**TCA cycle intermediates and related organic acids in white adipose tissue of sedentary male F344 rats**

The samples are white adipose tissue from adult male Fischer 344 rats, roughly six months old, kept as sedentary controls alongside animals given eight weeks of progressive treadmill endurance training. To mimic the handling of the trained rats, the controls spent 15 minutes a day, five days a week, on a treadmill that was not moving. A targeted GC-MS method was used to quantify TCA cycle intermediates and related organic acids against isotope-labelled internal standards.

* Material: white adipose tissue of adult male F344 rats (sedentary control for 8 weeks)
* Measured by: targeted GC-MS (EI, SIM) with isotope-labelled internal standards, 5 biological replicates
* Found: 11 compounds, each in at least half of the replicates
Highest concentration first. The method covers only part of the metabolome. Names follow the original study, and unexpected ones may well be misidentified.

Lactic acid; Glutamic acid; Aspartic acid; Malic acid; Citric acid; Succinic acid; Fumaric acid; cis-Aconitic acid; Isocitric acid; 2-Oxoglutaric acid; 2-Hydroxyglutaric acid.

Lactic and glutamic acid are present at the highest concentrations among the acids measured, followed by aspartic acid. Malic and citric acid are the most concentrated TCA cycle intermediates. 2-Hydroxyglutaric acid, a side product of 2-oxoglutarate metabolism, is the least concentrated acid on the panel.